EHD3 (EH domain containing 3), Bos taurus [A5D7E1]

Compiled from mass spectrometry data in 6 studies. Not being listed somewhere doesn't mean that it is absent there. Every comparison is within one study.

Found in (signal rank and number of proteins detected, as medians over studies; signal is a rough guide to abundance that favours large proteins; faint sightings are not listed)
* arcuate nucleus; #350 of 4300 (1 study)
* kidney; #620 of 5200 (1 study)
* cerebral cortex; #610 of 1200 (1 study)
* MDBK cells; #1500 of 3100 (1 study)
* MDBK cells (Bos taurus with Caprine alphaherpesvirus 1); #1500 of 3100 (1 study)

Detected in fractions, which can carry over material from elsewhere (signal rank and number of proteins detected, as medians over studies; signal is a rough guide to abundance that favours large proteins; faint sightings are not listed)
* blood serum, filter-retained particles; #160 of 1100 (1 study)
* uterine fluid, extracellular vesicles; #600 of 2100 (1 study)